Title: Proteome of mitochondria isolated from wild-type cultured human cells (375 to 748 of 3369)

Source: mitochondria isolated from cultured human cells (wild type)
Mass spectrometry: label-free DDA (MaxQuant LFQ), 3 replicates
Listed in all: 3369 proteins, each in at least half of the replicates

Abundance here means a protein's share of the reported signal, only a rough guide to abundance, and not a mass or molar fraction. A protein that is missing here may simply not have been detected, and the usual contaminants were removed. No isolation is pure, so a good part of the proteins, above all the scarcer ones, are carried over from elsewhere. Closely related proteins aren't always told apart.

symbol	protein	share (ppm)	annotated_in
GSTK1	Glutathione S-transferase kappa 1	570	peroxisome
RPS12	Small ribosomal subunit protein eS12	570	cytoplasm and nucleus
NDUFAF4	NADH dehydrogenase [ubiquinone] 1 alpha subcomplex assembly factor 4	570	mitochondrion and membrane
ATP6V1A	V-type proton ATPase catalytic subunit A	570	cytoplasm and cytosol
NLRX1	NLR family member X1	560	mitochondrion
DARS1	Aspartate--tRNA ligase, cytoplasmic	560	cytoplasm and cytosol
CMC2	COX assembly mitochondrial protein 2 homolog	560	mitochondrion
CPVL	Probable serine carboxypeptidase CPVL	560	
OGDH	2-oxoglutarate dehydrogenase complex component E1	560	mitochondrion and nucleus
SARS2	Serine--tRNA ligase, mitochondrial	560	mitochondrion
RPL18A	Large ribosomal subunit protein eL20	560	cytoplasm
PA2G4	Proliferation-associated protein 2G4	550	cytoplasm and nucleus
NNT	NAD(P) transhydrogenase, mitochondrial	550	mitochondrion
RPLP0/RPLP0P6	Large ribosomal subunit protein uL10	550	nucleus and cytoplasm
EIF4A1	Eukaryotic initiation factor 4A-I	550	cytoplasm and perinuclear region
RPL13A	Large ribosomal subunit protein uL13	550	cytoplasm
ABCD3	ATP-binding cassette sub-family D member 3	550	peroxisome
SAMM50	Sorting and assembly machinery component 50 homolog	550	mitochondrion and cytoplasm
TEX9	Testis-expressed protein 9	550	cytoplasm and cytoskeleton
HNRNPU	Heterogeneous nuclear ribonucleoprotein U	550	nucleus and chromosome
LDHA	L-lactate dehydrogenase A chain	540	cytoplasm
LAMP1	Lysosome-associated membrane glycoprotein 1	540	lysosome and endosome membrane
ACOT9	Acyl-coenzyme A thioesterase 9, mitochondrial	540	mitochondrion
RPL36	Large ribosomal subunit protein eL36	540	cytoplasm and cytosol
IDH2	Isocitrate dehydrogenase [NADP], mitochondrial	540	mitochondrion
MRPL10	Large ribosomal subunit protein uL10m	540	mitochondrion
MOGS	Mannosyl-oligosaccharide glucosidase	540	endoplasmic reticulum
CLPX	ATP-dependent clpX-like chaperone, mitochondrial	540	mitochondrion
SPTAN1	Spectrin alpha chain, non-erythrocytic 1	530	cytoplasm and cytoskeleton
NDUFAF2	NADH dehydrogenase [ubiquinone] 1 alpha subcomplex assembly factor 2	530	mitochondrion
NDUFB6	NADH dehydrogenase [ubiquinone] 1 beta subcomplex subunit 6	530	mitochondrion
CD2AP	CD2-associated protein	530	cytoplasm and cytoskeleton
RPS15A	Small ribosomal subunit protein uS8	530	cytoplasm and nucleus
APOO	MICOS complex subunit MIC26	530	mitochondrion and secreted
AFG3L2	Mitochondrial inner membrane m-AAA protease component AFG3L2	530	mitochondrion
MSN	Moesin	530	cell membrane and cytoplasm
MRPL17	Large ribosomal subunit protein bL17m	530	mitochondrion
MCCC2	Methylcrotonoyl-CoA carboxylase beta chain, mitochondrial	530	mitochondrion
SSBP1	Single-stranded DNA-binding protein, mitochondrial	530	mitochondrion
SSR4	Translocon-associated protein subunit delta	520	endoplasmic reticulum
MRPS27	Small ribosomal subunit protein mS27	520	cytoplasm and mitochondrion
MRPL21	Large ribosomal subunit protein bL21m	520	mitochondrion
ATAD3B	ATPase family AAA domain-containing protein 3B	520	mitochondrion
SLC25A13	Electrogenic aspartate/glutamate antiporter SLC25A13, mitochondrial	520	mitochondrion
TST	Thiosulfate sulfurtransferase	520	mitochondrion
MRPL40	Large ribosomal subunit protein mL40	510	mitochondrion
GOLGA3	Golgin subfamily A member 3	510	cytoplasm and Golgi
TTN	Titin	510	cytoplasm and nucleus
MRPL39	Large ribosomal subunit protein mL39	510	mitochondrion
MRPS16	Small ribosomal subunit protein bS16m	510	mitochondrion
CADM1	Cell adhesion molecule 1	510	cell membrane and synapse
GNAI2	Guanine nucleotide-binding protein G(i) subunit alpha-2	500	cytoplasm and cytoskeleton
MRPS17	Small ribosomal subunit protein uS17m	500	mitochondrion
TIMM9	Mitochondrial import inner membrane translocase subunit Tim9	500	mitochondrion
LGALS3BP	Galectin-3-binding protein	500	secreted and extracellular space
NDUFB4	NADH dehydrogenase [ubiquinone] 1 beta subcomplex subunit 4	500	mitochondrion
DLST	Dihydrolipoyllysine-residue succinyltransferase component of 2-oxoglutarate dehydrogenase complex, mitochondrial	500	mitochondrion and nucleus
IVD	Isovaleryl-CoA dehydrogenase, mitochondrial	500	mitochondrion
MRPL20	Large ribosomal subunit protein bL20m	500	mitochondrion
ECI2	Enoyl-CoA delta isomerase 2	500	mitochondrion and peroxisome
CPOX	Oxygen-dependent coproporphyrinogen-III oxidase, mitochondrial	500	mitochondrion
SCO2	Protein SCO2 homolog, mitochondrial	490	mitochondrion
KTN1	Kinectin	490	endoplasmic reticulum
ALDH5A1	Succinate-semialdehyde dehydrogenase, mitochondrial	490	mitochondrion
VCP	Transitional endoplasmic reticulum ATPase	490	cytoplasm and cytosol
RPS23	Small ribosomal subunit protein uS12	490	cytoplasm and cytosol
ATAD1	Outer mitochondrial transmembrane helix translocase	490	mitochondrion and peroxisome
ATP6V1E1	V-type proton ATPase subunit E 1	490	apical cell membrane and cytoplasmic vesicle
GNAS	Guanine nucleotide-binding protein G(s) subunit alpha isoforms short	490	cell membrane
AASS	Alpha-aminoadipic semialdehyde synthase, mitochondrial	490	mitochondrion
MRPL2	Large ribosomal subunit protein uL2m	490	mitochondrion
IBA57	Iron-sulfur cluster assembly factor IBA57, mitochondrial	490	mitochondrion
OXCT1	Succinyl-CoA:3-ketoacid coenzyme A transferase 1, mitochondrial	480	mitochondrion
MRPL11	Large ribosomal subunit protein uL11m	480	mitochondrion
ELAC2	Zinc phosphodiesterase ELAC protein 2	480	mitochondrion and nucleus
HLA-A	HLA class I histocompatibility antigen, A alpha chain	480	cell membrane and endoplasmic reticulum
LAMTOR3	Ragulator complex protein LAMTOR3	480	late endosome membrane
CLPP	ATP-dependent Clp protease proteolytic subunit, mitochondrial	480	mitochondrion
IRS4	Insulin receptor substrate 4	480	cell membrane
ATP6V1G1	V-type proton ATPase subunit G 1	470	apical cell membrane
RPS14	Small ribosomal subunit protein uS11	470	cytoplasm and nucleus
DPYSL5	Dihydropyrimidinase-related protein 5	470	cytoplasm
HIBADH	3-hydroxyisobutyrate dehydrogenase, mitochondrial	470	mitochondrion
SLC35A4	SLC35A4 upstream open reading frame protein	470	mitochondrion
SND1	Staphylococcal nuclease domain-containing protein 1	470	cytoplasm and nucleus
EPB41L2	Band 4.1-like protein 2	470	cytoplasm and cytoskeleton
DIABLO	Diablo IAP-binding mitochondrial protein	470	mitochondrion and cytoplasm
ABCB7	Iron-sulfur clusters transporter ABCB7, mitochondrial	470	mitochondrion
NADK2	NAD kinase 2, mitochondrial	470	mitochondrion
MRPS23	Small ribosomal subunit protein mS23	470	mitochondrion
VAPB	Vesicle-associated membrane protein-associated protein B/C	460	endoplasmic reticulum
MANF	Mesencephalic astrocyte-derived neurotrophic factor	460	secreted and endoplasmic reticulum
RPL38	Large ribosomal subunit protein eL38	460	cytoplasm
ATP5IF1	ATPase inhibitor, mitochondrial	460	mitochondrion
DNAJC19	Mitochondrial import inner membrane translocase subunit TIM14	460	mitochondrion
GGH	Gamma-glutamyl hydrolase	460	secreted and extracellular space
MRPL48	Large ribosomal subunit protein mL48	460	mitochondrion
BCAT2	Branched-chain-amino-acid aminotransferase, mitochondrial	460	mitochondrion
JUP	Junction plakoglobin	450	cell junction and adherens junction
MRPL23	Large ribosomal subunit protein uL23m	450	mitochondrion
CTNNB1	Catenin beta-1	450	cytoplasm and nucleus
EBP	3-beta-hydroxysteroid-Delta(8),Delta(7)-isomerase	450	endoplasmic reticulum and nucleus
HDHD5	Haloacid dehalogenase-like hydrolase domain-containing 5	450	
RPS15	Small ribosomal subunit protein uS19	450	cytoplasm
PPA2	Inorganic pyrophosphatase 2, mitochondrial	450	mitochondrion
PGRMC1	Membrane-associated progesterone receptor component 1	450	microsome membrane and smooth endoplasmic reticulum membrane
TIMM8B	Mitochondrial import inner membrane translocase subunit Tim8 B	450	mitochondrion
GNG12	Guanine nucleotide-binding protein G(I)/G(S)/G(O) subunit gamma-12	450	cell membrane
SEC22B	Vesicle-trafficking protein SEC22b	450	endoplasmic reticulum and Golgi
MRPL24	Large ribosomal subunit protein uL24m	450	mitochondrion
DHX30	ATP-dependent RNA helicase DHX30	450	cytoplasm and mitochondrion
GNS	N-acetylglucosamine-6-sulfatase	450	lysosome
SRPRB	Signal recognition particle receptor subunit beta	450	endoplasmic reticulum
NDUFS6	NADH dehydrogenase [ubiquinone] iron-sulfur protein 6, mitochondrial	450	mitochondrion
RPL28	Large ribosomal subunit protein eL28	440	cytoplasm
AK4	Adenylate kinase 4, mitochondrial	440	mitochondrion
KRT8	Keratin, type II cytoskeletal 8	440	cytoplasm and nucleus
MYO1B	Unconventional myosin-Ib	440	
RPL9	Large ribosomal subunit protein uL6	430	cytoplasm
FKBP10	Peptidyl-prolyl cis-trans isomerase FKBP10	430	endoplasmic reticulum
EPB41L3	Band 4.1-like protein 3	430	cytoplasm and cytoskeleton
P4HA1	Prolyl 4-hydroxylase subunit alpha-1	430	endoplasmic reticulum
NDUFA12	NADH dehydrogenase [ubiquinone] 1 alpha subcomplex subunit 12	430	mitochondrion
GFM1	Elongation factor G, mitochondrial	430	mitochondrion
NUDT19	Acyl-coenzyme A diphosphatase NUDT19	430	peroxisome
PARK7	Parkinson disease protein 7	430	cell membrane and cytoplasm
RALA	Ras-related protein Ral-A	430	cell membrane and cleavage furrow
MRPL37	Large ribosomal subunit protein mL37	430	mitochondrion
DDRGK1	DDRGK domain-containing protein 1	430	endoplasmic reticulum
TECR	Very-long-chain enoyl-CoA reductase	430	endoplasmic reticulum
AGK	Acylglycerol kinase, mitochondrial	420	mitochondrion
NFU1	NFU1 iron-sulfur cluster scaffold homolog, mitochondrial	420	mitochondrion and cytoplasm
MRPS22	Small ribosomal subunit protein mS22	420	mitochondrion
MRPS30	Large ribosomal subunit protein mL65	420	mitochondrion
SLC3A2	Amino acid transporter heavy chain SLC3A2	420	apical cell membrane and cell membrane
MRPL13	Large ribosomal subunit protein uL13m	420	mitochondrion
MRPL44	Large ribosomal subunit protein mL44	420	mitochondrion
SRP14	Signal recognition particle 14 kDa protein	420	cytoplasm
YWHAB	14-3-3 protein beta/alpha	420	cytoplasm and melanosome
SDHAF2	Succinate dehydrogenase assembly factor 2, mitochondrial	410	mitochondrion
MRPL51	Large ribosomal subunit protein mL51	410	mitochondrion
KRT18	Keratin, type I cytoskeletal 18	410	nucleus and cytoplasm
MRPS9	Small ribosomal subunit protein uS9m	410	mitochondrion
EMD	Emerin	410	nucleus
CLIC4	Chloride intracellular channel protein 4	410	cytoplasm and cytoskeleton
FKBP8	Peptidyl-prolyl cis-trans isomerase FKBP8	410	mitochondrion
GLRX5	Glutaredoxin-related protein 5, mitochondrial	410	mitochondrion
TMEM256	Transmembrane protein 256	410	membrane
MMAB	Corrinoid adenosyltransferase MMAB	410	mitochondrion
SCRIB	Protein scribble homolog	400	cell membrane and cell junction
LMAN1	Protein ERGIC-53	400	endoplasmic reticulum and Golgi
CCDC47	PAT complex subunit CCDC47	400	endoplasmic reticulum and rough endoplasmic reticulum membrane
CLTC	Clathrin heavy chain 1	400	cytoplasmic vesicle membrane and membrane
ALDH6A1	Methylmalonate-semialdehyde/malonate-semialdehyde dehydrogenase [acylating], mitochondrial	400	mitochondrion
CACYBP	Calcyclin-binding protein	400	nucleus and cytoplasm
CPT2	Carnitine O-palmitoyltransferase 2, mitochondrial	400	mitochondrion
GNA11	Guanine nucleotide-binding protein subunit alpha-11	400	cell membrane and cytoplasm
MRPS26	Small ribosomal subunit protein mS26	390	mitochondrion
BCKDHA	2-oxoisovalerate dehydrogenase subunit alpha, mitochondrial	390	mitochondrion
UQCC2	Ubiquinol-cytochrome c reductase complex assembly factor 2	390	mitochondrion
MRPL47	Large ribosomal subunit protein uL29m	390	mitochondrion
MRPS11	Small ribosomal subunit protein uS11m	390	mitochondrion
FAM171A2	Protein FAM171A2	390	membrane
RPS21	Small ribosomal subunit protein eS21	390	cytoplasm and cytosol
PLP2	Proteolipid protein 2	390	membrane
GPX1	Glutathione peroxidase 1	390	cytoplasm and mitochondrion
ESYT1	Extended synaptotagmin-1	390	endoplasmic reticulum and cell membrane
NDUFB8	NADH dehydrogenase [ubiquinone] 1 beta subcomplex subunit 8, mitochondrial	390	mitochondrion
ACSL4	Long-chain-fatty-acid--CoA ligase 4	390	mitochondrion and peroxisome
KPNB1	Importin subunit beta-1	380	cytoplasm and nucleus
YARS2	Tyrosine--tRNA ligase, mitochondrial	380	mitochondrion
PEX14	Peroxisomal membrane protein PEX14	380	peroxisome
PCK2	Phosphoenolpyruvate carboxykinase [GTP], mitochondrial	380	mitochondrion
TIMM10	Mitochondrial import inner membrane translocase subunit Tim10	380	mitochondrion
SDF2L1	Stromal cell-derived factor 2-like protein 1	380	endoplasmic reticulum
VAPA	Vesicle-associated membrane protein-associated protein A	380	endoplasmic reticulum and cell membrane
EDF1	Endothelial differentiation-related factor 1	380	cytoplasm and nucleus
NPM1	Nucleophosmin	380	nucleus and nucleolus
TOMM5	Mitochondrial import receptor subunit TOM5 homolog	380	mitochondrion
HIGD2A	HIG1 domain family member 2A, mitochondrial	380	mitochondrion
MRPL38	Large ribosomal subunit protein mL38	380	mitochondrion
CHCHD1	Small ribosomal subunit protein mS37	370	mitochondrion and nucleus
CTNND1	Catenin delta-1	370	cell junction and adherens junction
RPL15	Large ribosomal subunit protein eL15	370	cytoplasm
MRPL49	Large ribosomal subunit protein mL49	370	mitochondrion
ACOX1	Peroxisomal acyl-coenzyme A oxidase 1	370	peroxisome
CCT3	T-complex protein 1 subunit gamma	370	cytoplasm
DSG2	Desmoglein-2	370	cell membrane and cell junction
RAB11B	Ras-related protein Rab-11B	360	recycling endosome membrane and cytoplasmic vesicle
MCAT	Malonyl-CoA-acyl carrier protein transacylase, mitochondrial	360	mitochondrion
MRPL57	Large ribosomal subunit protein mL63	360	mitochondrion
MRPL55	Large ribosomal subunit protein mL55	360	mitochondrion
PARP1	Poly [ADP-ribose] polymerase 1	360	chromosome and nucleus
RPS24	Small ribosomal subunit protein eS24	360	cytoplasm and nucleus
BCKDHB	2-oxoisovalerate dehydrogenase subunit beta, mitochondrial	360	mitochondrion
NDUFB11	NADH dehydrogenase [ubiquinone] 1 beta subcomplex subunit 11, mitochondrial	360	mitochondrion
MRPS6	Small ribosomal subunit protein bS6m	360	mitochondrion
CKB	Creatine kinase B-type	360	cytoplasm and cytosol
PON2	Serum paraoxonase/arylesterase 2	360	membrane
AURKAIP1	Small ribosomal subunit protein mS38	360	mitochondrion and nucleus
YWHAQ	14-3-3 protein theta	360	cytoplasm
TXNRD2	Thioredoxin reductase 2, mitochondrial	360	mitochondrion
ERO1A	ERO1-like protein alpha	360	endoplasmic reticulum and Golgi
LAMTOR1	Ragulator complex protein LAMTOR1	360	lysosome and late endosome membrane
YME1L1	ATP-dependent zinc metalloprotease YME1L1	350	mitochondrion
TPD52L2	Tumor protein D54	350	
VAT1	Synaptic vesicle membrane protein VAT-1 homolog	350	cytoplasm and mitochondrion
ATP6V1B2	V-type proton ATPase subunit B, brain isoform	350	apical cell membrane and melanosome
YES1	Tyrosine-protein kinase Yes	350	cell membrane and cytoplasm
RANGAP1	Ran GTPase-activating protein 1	350	cytoplasm and nucleus
MRPL41	Large ribosomal subunit protein mL41	350	mitochondrion
ATP2B1	Plasma membrane calcium-transporting ATPase 1	350	cell membrane and basolateral cell membrane
CCT6A	T-complex protein 1 subunit zeta	350	cytoplasm
SUCLG2	Succinate--CoA ligase [GDP-forming] subunit beta, mitochondrial	350	mitochondrion
ACTN4	Alpha-actinin-4	350	nucleus and cytoplasm
DNAJA3	DnaJ homolog subfamily A member 3, mitochondrial	350	mitochondrion and cytoplasm
ALDH4A1	Delta-1-pyrroline-5-carboxylate dehydrogenase, mitochondrial	340	mitochondrion
GRHPR	Glyoxylate reductase/hydroxypyruvate reductase	340	
LAP3	Cytosol aminopeptidase	340	cytoplasm
CCT2	T-complex protein 1 subunit beta	340	cytoplasm
GLA	Alpha-galactosidase A	340	lysosome
MRPL58	Large ribosomal subunit protein mL62	340	mitochondrion
COLGALT1	Procollagen galactosyltransferase 1	340	endoplasmic reticulum
HNRNPA2B1	Heterogeneous nuclear ribonucleoproteins A2/B1	340	nucleus and nucleoplasm
NDUFA11	NADH dehydrogenase [ubiquinone] 1 alpha subcomplex subunit 11	340	mitochondrion
MRPS28	Small ribosomal subunit protein bS1m	340	mitochondrion
MRPS18B	Small ribosomal subunit protein mS40	340	mitochondrion
CCT4	T-complex protein 1 subunit delta	340	cytoplasm and melanosome
ROMO1	Reactive oxygen species modulator 1	340	mitochondrion
TMEM205	Transmembrane protein 205	340	membrane
MRPL14	Large ribosomal subunit protein uL14m	340	mitochondrion
RRBP1	Ribosome-binding protein 1	340	endoplasmic reticulum
PAICS	Bifunctional phosphoribosylaminoimidazole carboxylase/phosphoribosylaminoimidazole succinocarboxamide synthetase	330	
NDUFB5	NADH dehydrogenase [ubiquinone] 1 beta subcomplex subunit 5, mitochondrial	330	mitochondrion
MRPS31	Small ribosomal subunit protein mS31	330	mitochondrion
CCT8	T-complex protein 1 subunit theta	330	cytoplasm and cytoskeleton
ALDH9A1	4-trimethylaminobutyraldehyde dehydrogenase	330	cytoplasm and cytosol
ATP1B1	Sodium/potassium-transporting ATPase subunit beta-1	330	cell membrane and apical cell membrane
HLA-C	HLA class I histocompatibility antigen, C alpha chain	330	cell membrane and endoplasmic reticulum
NDUFAF3	NADH dehydrogenase [ubiquinone] 1 alpha subcomplex assembly factor 3	330	nucleus and mitochondrion
SLC2A1	Solute carrier family 2, facilitated glucose transporter member 1	330	cell membrane and melanosome
ACOT13	Acyl-coenzyme A thioesterase 13	330	cytoplasm and cytosol
OCIAD1	OCIA domain-containing protein 1	320	endosome
STT3A	Dolichyl-diphosphooligosaccharide--protein glycosyltransferase subunit STT3A	320	endoplasmic reticulum
SUCLA2	Succinate--CoA ligase [ADP-forming] subunit beta, mitochondrial	320	mitochondrion
NDUFA6	NADH dehydrogenase [ubiquinone] 1 alpha subcomplex subunit 6	320	mitochondrion
RPL36AL/RPL36A	Ribosomal protein eL42-like	320	cytoplasm
MRPS18A	Large ribosomal subunit protein mL66	320	mitochondrion
GCSH	Glycine cleavage system H protein, mitochondrial	320	mitochondrion
MRPS5	Small ribosomal subunit protein uS5m	320	mitochondrion
RAB35	Ras-related protein Rab-35	320	cell membrane and membrane
NPTN	Neuroplastin	320	cell membrane and postsynaptic density
CD9	CD9 antigen	320	cell membrane and membrane
MYDGF	Myeloid-derived growth factor	320	secreted and endoplasmic reticulum
CAT	Catalase	320	peroxisome
XRCC5	X-ray repair cross-complementing protein 5	310	nucleus and nucleolus
POR	NADPH--cytochrome P450 reductase	310	endoplasmic reticulum
RPL37A	Large ribosomal subunit protein eL43	310	cytoplasm
TBRG4	FAST kinase domain-containing protein 4	310	mitochondrion
PPT1	Palmitoyl-protein thioesterase 1	310	lysosome and secreted
CCT5	T-complex protein 1 subunit epsilon	310	cytoplasm and cytoskeleton
TMEM43	Transmembrane protein 43	310	endoplasmic reticulum and nucleus
ABHD11	sn-1-specific diacylglycerol lipase ABHD11	310	mitochondrion
PTGES2	Prostaglandin E synthase 2	310	Golgi and cytoplasm
PDSS2	All trans-polyprenyl-diphosphate synthase PDSS2	310	mitochondrion
FASN	Fatty acid synthase	310	cytoplasm and melanosome
RPS28	Small ribosomal subunit protein eS28	310	cytoplasm and cytosol
ILVBL	2-hydroxyacyl-CoA lyase 2	310	endoplasmic reticulum
SRSF3	Serine/arginine-rich splicing factor 3	300	nucleus and cytoplasm
GDI2	Rab GDP dissociation inhibitor beta	300	cytoplasm and membrane
ALDH3A2	Aldehyde dehydrogenase family 3 member A2	300	microsome membrane and endoplasmic reticulum
SFPQ	Splicing factor, proline- and glutamine-rich	300	nucleus and cytoplasm
GBA1	Lysosomal acid glucosylceramidase	300	lysosome
COQ8B	Atypical kinase COQ8B, mitochondrial	300	mitochondrion and cytoplasm
ACAD10	Acyl-CoA dehydrogenase family member 10	300	
TPP1	Tripeptidyl-peptidase 1	300	lysosome and melanosome
RPL34	Large ribosomal subunit protein eL34	300	cytoplasm and cytosol
EARS2	Nondiscriminating glutamyl-tRNA synthetase EARS2, mitochondrial	300	mitochondrion
VAMP8	Vesicle-associated membrane protein 8	300	lysosome and early endosome membrane
DOCK7	Dedicator of cytokinesis protein 7	290	cell projection and axon
SRPK1	SRSF protein kinase 1	290	cytoplasm and nucleus
FDX1	Adrenodoxin, mitochondrial	290	mitochondrion
NDUFB1	NADH dehydrogenase [ubiquinone] 1 beta subcomplex subunit 1	290	mitochondrion
GCDH	Glutaryl-CoA dehydrogenase, mitochondrial	290	mitochondrion
NONO	Non-POU domain-containing octamer-binding protein	290	nucleus and nucleolus
SLC25A24	Mitochondrial adenyl nucleotide antiporter SLC25A24	290	mitochondrion
CXADR	Coxsackievirus and adenovirus receptor	290	cell membrane and basolateral cell membrane
TCP1	T-complex protein 1 subunit alpha	290	cytoplasm and cytosol
EMC2	ER membrane protein complex subunit 2	290	endoplasmic reticulum
AP2A1	AP-2 complex subunit alpha-1	290	cell membrane and membrane
DYNC1H1	Cytoplasmic dynein 1 heavy chain 1	290	cytoplasm and cytoskeleton
MRPS14	Small ribosomal subunit protein uS14m	290	mitochondrion
PPP1CC	Serine/threonine-protein phosphatase PP1-gamma catalytic subunit	290	cytoplasm and nucleus
MCU	Calcium uniporter protein, mitochondrial	290	mitochondrion
SEPTIN7	Septin-7	290	cytoplasm and chromosome
MT-ATP8	ATP synthase F(0) complex subunit 8	290	mitochondrion
DDX3X/DDX3Y	ATP-dependent RNA helicase DDX3X	290	cell membrane and nucleus
CRYZ	Quinone oxidoreductase	290	cytoplasm
FASTKD5	FAST kinase domain-containing protein 5, mitochondrial	280	mitochondrion
DCXR	L-xylulose reductase	280	membrane
TBL2	Transducin beta-like protein 2	280	
TMEM11	Transmembrane protein 11, mitochondrial	280	mitochondrion
RAN	GTP-binding nuclear protein Ran	280	nucleus and cytoplasm
SCARB2	Lysosome membrane protein 2	280	lysosome
TIMM17A	Mitochondrial import inner membrane translocase subunit Tim17-A	280	mitochondrion
HTRA2	Serine protease HTRA2, mitochondrial	280	mitochondrion and endoplasmic reticulum
PSAP	Prosaposin	280	lysosome and secreted
MTPAP	Poly(A) RNA polymerase, mitochondrial	280	cytoplasm and mitochondrion
MTCH1	Mitochondrial carrier homolog 1	280	mitochondrion
RAB21	Ras-related protein Rab-21	280	endoplasmic reticulum and Golgi
LAMTOR5	Ragulator complex protein LAMTOR5	280	lysosome and cytoplasm
DPM1	Dolichol-phosphate mannosyltransferase subunit 1	280	endoplasmic reticulum
MRPL1	Large ribosomal subunit protein uL1m	280	mitochondrion
NENF	Neudesin	280	secreted and extracellular space
CTSC	Dipeptidyl peptidase 1	280	lysosome
ZMPSTE24	CAAX prenyl protease 1 homolog	280	endoplasmic reticulum and nucleus
NOMO2/NOMO3	BOS complex subunit NOMO2	270	endoplasmic reticulum
SDCBP	Syntenin-1	270	cell junction and focal adhesion
MGME1	Mitochondrial genome maintenance exonuclease 1	270	mitochondrion
RAB1B/RAB1C	Ras-related protein Rab-1B	270	cytoplasm and membrane
MMGT1	ER membrane protein complex subunit 5	270	endoplasmic reticulum and Golgi
LRPAP1	Alpha-2-macroglobulin receptor-associated protein	270	rough endoplasmic reticulum lumen and endoplasmic reticulum
AP2M1	AP-2 complex subunit mu	270	cell membrane and membrane
MRPL27	Large ribosomal subunit protein bL27m	270	mitochondrion
LMNB1	Lamin-B1	270	nucleus
RPL35A	Large ribosomal subunit protein eL33	270	cytoplasm
AK3	GTP:AMP phosphotransferase AK3, mitochondrial	270	mitochondrion
EHD1	EH domain-containing protein 1	270	recycling endosome membrane and early endosome membrane
UFL1	E3 UFM1-protein ligase 1	270	endoplasmic reticulum and cytoplasm
DNAJB11	DnaJ homolog subfamily B member 11	270	endoplasmic reticulum
FKBP3	Peptidyl-prolyl cis-trans isomerase FKBP3	270	nucleus
FAU	Ubiquitin-like FUBI-ribosomal protein eS30 fusion protein	270	cytoplasm and nucleus
GATC	Glutamyl-tRNA(Gln) amidotransferase subunit C, mitochondrial	270	mitochondrion
MRPS18C	Small ribosomal subunit protein bS18m	270	mitochondrion
EPCAM	Epithelial cell adhesion molecule	270	lateral cell membrane and cell junction
RDH13	Retinol dehydrogenase 13	270	mitochondrion
MRPS34	Small ribosomal subunit protein mS34	260	mitochondrion
NDUFC2/NDUFC2-KCTD14	NADH dehydrogenase [ubiquinone] 1 subunit C2	260	mitochondrion
HIBCH	3-hydroxyisobutyryl-CoA hydrolase, mitochondrial	260	mitochondrion
MINPP1	Multiple inositol polyphosphate phosphatase 1	260	endoplasmic reticulum and secreted
ERLIN2	Erlin-2	260	endoplasmic reticulum
NT5C3A	Cytosolic 5'-nucleotidase 3A	260	cytoplasm and endoplasmic reticulum
ARMC1	Armadillo repeat-containing protein 1	260	cytoplasm and mitochondrion
TARS2	Threonine--tRNA ligase, mitochondrial	260	mitochondrion
DSC2	Desmocollin-2	260	cell membrane and cell junction
DAP3	Small ribosomal subunit protein mS29	260	mitochondrion
YBX1	Y-box-binding protein 1	260	cytoplasm and nucleus
SEC63	Translocation protein SEC63 homolog	260	endoplasmic reticulum
ABHD10	Palmitoyl-protein thioesterase ABHD10, mitochondrial	260	mitochondrion
GNB4	Guanine nucleotide-binding protein subunit beta-4	260	
BCKDK	Branched-chain alpha-ketoacid dehydrogenase kinase	260	mitochondrion
MRPL18	Large ribosomal subunit protein uL18m	260	mitochondrion
ETFDH	Electron transfer flavoprotein-ubiquinone oxidoreductase, mitochondrial	260	mitochondrion
HACL1	2-hydroxyacyl-CoA lyase 1	260	peroxisome
MTHFD1	C-1-tetrahydrofolate synthase, cytoplasmic	260	cytoplasm
RPS27	Small ribosomal subunit protein eS27	260	cytoplasm and nucleus
NFS1	Cysteine desulfurase	260	mitochondrion and cytoplasm
RMDN3	Regulator of microtubule dynamics protein 3	260	mitochondrion and cytoplasm
HAX1	HCLS1-associated protein X-1	250	mitochondrion and endoplasmic reticulum
MRPL19	Large ribosomal subunit protein bL19m	250	mitochondrion
SDR39U1	Epimerase family protein SDR39U1	250	
SEPTIN2	Septin-2	250	cytoplasm and cytoskeleton
PCBP1	Poly(rC)-binding protein 1	250	nucleus and cytoplasm
OSBP	Oxysterol-binding protein 1	250	cytoplasm and cytosol
TXN2	Thioredoxin, mitochondrial	250	mitochondrion
MTG1	Mitochondrial ribosome-associated GTPase 1	250	mitochondrion
GLDC	Glycine dehydrogenase (decarboxylating), mitochondrial	250	mitochondrion
AP2B1	AP-2 complex subunit beta	250	cell membrane and membrane
VAMP2	Vesicle-associated membrane protein 2	250	cytoplasmic vesicle and secretory vesicle
FAHD2A	Oxaloacetate tautomerase FAHD2A, mitochondrial	250	mitochondrion
ACAA1	3-ketoacyl-CoA thiolase, peroxisomal	250	peroxisome
TPM4	Tropomyosin alpha-4 chain	250	cytoplasm and cytoskeleton
POFUT1	GDP-fucose protein O-fucosyltransferase 1	250	endoplasmic reticulum
MICU1	Calcium uptake protein 1, mitochondrial	250	mitochondrion